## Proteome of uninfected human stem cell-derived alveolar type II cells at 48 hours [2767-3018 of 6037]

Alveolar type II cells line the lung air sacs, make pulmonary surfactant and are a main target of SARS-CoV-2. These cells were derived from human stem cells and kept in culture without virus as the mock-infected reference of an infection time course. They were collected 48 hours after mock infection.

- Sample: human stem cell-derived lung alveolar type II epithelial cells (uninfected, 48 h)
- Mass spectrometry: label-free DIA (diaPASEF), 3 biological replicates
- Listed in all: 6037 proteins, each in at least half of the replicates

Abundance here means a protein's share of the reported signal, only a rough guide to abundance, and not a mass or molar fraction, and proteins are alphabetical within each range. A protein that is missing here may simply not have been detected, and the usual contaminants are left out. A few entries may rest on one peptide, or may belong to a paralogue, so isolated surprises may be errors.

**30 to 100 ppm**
gene	accession
AAMDC	Q9H7C9
AATF	Q9NY61
ABCA3	Q99758
AGPAT1	Q99943
AGPAT5	Q9NUQ2
ALPL	P05186
ANK3	Q12955
AP3B1	O00203
ARF1	P84077
ARHGEF7	Q14155
ATRIP	Q8WXE1
ATXN2L	Q8WWM7
AURKAIP1	Q9NWT8
BAD	Q92934
BCL2L1	Q07817
BCL7B	Q9BQE9
BET1	O15155
BROX	Q5VW32
C19orf53	Q9UNZ5
C9orf78	Q9NZ63
CACYBP	Q9HB71
CASP6	P55212
CBR4	Q8N4T8
CD164	Q04900
CDC27	P30260
CEBPZ	Q03701
CEMIP2	Q9UHN6
CGNL1	Q0VF96
CHAMP1	Q96JM3
CHCHD1	Q96BP2
CHMP2A	O43633
CLCN7	P51798
CLIC6	Q96NY7
CLYBL	Q8N0X4
CNOT7	Q9UIV1
COA7	Q96BR5
COL8A1	P27658
COPE	O14579
CPE	P16870
CPSF2	Q9P2I0
CREB1	P16220
CSNK1D	P48730
CSTF3	Q12996
CTCF	P49711
CTNNBL1	Q8WYA6
DAP	P51397
DCAKD	Q8WVC6
DCUN1D1	Q96GG9
DERPC	P0CG12
DHRS1	Q96LJ7
DNAJC13	O75165
DNTTIP2	Q5QJE6
DUS3L	Q96G46
DUSP12	Q9UNI6
EDF1	O60869
EIF4B	P23588
EIF4G2	P78344
EMC9	Q9Y3B6
ENDOG	Q14249
EPB41	P11171
EPHX2	P34913
EPS15L1	Q9UBC2
ERC1	Q8IUD2
EXD2	Q9NVH0
EXOC6B	Q9Y2D4
EXOC8	Q8IYI6
F8A1	P23610
FAM234A	Q9H0X4
FAM8A1	Q9UBU6
FKRP	Q9H9S5
FLCN	Q8NFG4
FOXA2	Q9Y261
GALE	Q14376
GALT	P07902
GBF1	Q92538
GBP7	Q8N8V2
GDPD1	Q8N9F7
GGT5	P36269
GIGYF2	Q6Y7W6
GMPPA	Q96IJ6
GMPR2	Q9P2T1
GOLIM4	O00461
GOLPH3	Q9H4A6
GPX7	Q96SL4
GRAMD1A	Q96CP6
GRWD1	Q9BQ67
GSPT2	Q8IYD1
GTF3C1	Q12789
GTF3C5	Q9Y5Q8
GUF1	Q8N442
HARS2	P49590
HIRIP3	Q9BW71
HSPA13	P48723
HSPB8	Q9UJY1
IDS	P22304
INPPL1	O15357
INTS13	Q9NVM9
IPO5	O00410
ITGA6	P23229
ITM2B	Q9Y287
IWS1	Q96ST2
JPH1	Q9HDC5
KHDRBS3	O75525
KIAA1217	Q5T5P2
KPNA4	O00629
LACTB	P83111
LCLAT1	Q6UWP7
LIMD1	Q9UGP4
LMBRD1	Q9NUN5
LMF2	Q9BU23
LNPEP	Q9UIQ6
LRRFIP1	Q32MZ4
LRRFIP2	Q9Y608
LUC7L3	O95232
MAGED2	Q9UNF1
MAP2K1	Q02750
MAVS	Q7Z434
MCM3AP	O60318
MCOLN1	Q9GZU1
MCRIP1	C9JLW8
MIEN1	Q9BRT3
MIPEP	Q99797
MLLT1	Q03111
MLPH	Q9BV36
MME	P08473
MRPL17	Q9NRX2
MRPL22	Q9NWU5
MRPL30	Q8TCC3
MRPS14	O60783
MRPS30	Q9NP92
MSI2	Q96DH6
NAT14	Q8WUY8
NBEAL2	Q6ZNJ1
NDRG1	Q92597
NDUFA1	O15239
NDUFV3	P56181
NFXL1	Q6ZNB6
NHLRC3	Q5JS37
NHSL3	Q9P206
NIP7	Q9Y221
NME6	O75414
NOL7	Q9UMY1
NUMB	P49757
OGFR	Q9NZT2
ORC2	Q13416
OXSM	Q9NWU1
PAAF1	Q9BRP4
PAK4	O96013
PARD3	Q8TEW0
PCP4L1	A6NKN8
PCYT2	Q99447
PDCD10	Q9BUL8
PDCD2L	Q9BRP1
PDS5B	Q9NTI5
PES1	O00541
PGAP6	Q9HCN3
PHKB	Q93100
PIH1D1	Q9NWS0
PIK3C3	Q8NEB9
PLEKHA5	Q9HAU0
PNKP	Q96T60
POLK	Q9UBT6
PPIH	O43447
PPIL4	Q8WUA2
PPOX	P50336
PPP1R13L	Q8WUF5
PPP2R5D	Q14738
PPP3CA	Q08209
PRKCD	Q05655
PRORP	O15091
PRPF38B	Q5VTL8
PTPN23	Q9H3S7
PURB	Q96QR8
PXYLP1	Q8TE99
R3HCC1	Q9Y3T6
RAB27A	P51159
RARS2	Q5T160
RBM10	P98175
RBM22	Q9NW64
RBMXL1	Q96E39
RIC8A	Q9NPQ8
RPA1	P27694
RPAP3	Q9H6T3
RPE	Q96AT9
RPL37A	P61513
RPL39/RPL39P5	P62891
RPRD1A	Q96P16
RRAGA	Q7L523
RRP9	O43818
RSU1	Q15404
RUNDC1	Q96C34
SC5D	O75845
SCAF4	O95104
SCFD1	Q8WVM8
SEC24B	O95487
SELENOK	Q9Y6D0
SH3D21	A4FU49
SHPK	Q9UHJ6
SIDT2	Q8NBJ9
SIN3A	Q96ST3
SIRT2	Q8IXJ6
SLC35F6	Q8N357
SLC67A1	Q96BI1
SLC6A14	Q9UN76
SMAP1	Q8IYB5
SNX3	O60493
SOX2	P48431
SPG7	Q9UQ90
SPOUT1	Q5T280
SRFBP1	Q8NEF9
SRP19	P09132
SRSF11	Q05519
SRSF4	Q08170
STRN4	Q9NRL3
SUGP1	Q8IWZ8
SUPT5H	O00267
SUPT6H	Q7KZ85
SVIL	O95425
SWT1	Q5T5J6
SYVN1	Q86TM6
TAGLN	Q01995
TBCEL	Q5QJ74
THOC7	Q6I9Y2
THYN1	Q9P016
TIMM17B	O60830
TIMM29	Q9BSF4
TMBIM1	Q969X1
TOM1L1	O75674
TOMM34	Q15785
TOR1A	O14656
TOR1B	O14657
TOR2A	Q5JU69
TUSC3	Q13454
U2SURP	O15042
UBA5	Q9GZZ9
UNC45A	Q9H3U1
UNK	Q9C0B0
USP7	Q93009
VPS25	Q9BRG1
VWA5A	O00534
WBP2	Q969T9
WDR77	Q9BQA1
XPO7	Q9UIA9
YIPF5	Q969M3
YIPF6	Q96EC8
YJU2	Q9BW85
YLPM1	P49750
YTHDF2	Q9Y5A9
ZC3H14	Q6PJT7
ZNF185	O15231
ZNF346	Q9UL40
ZNF638	Q14966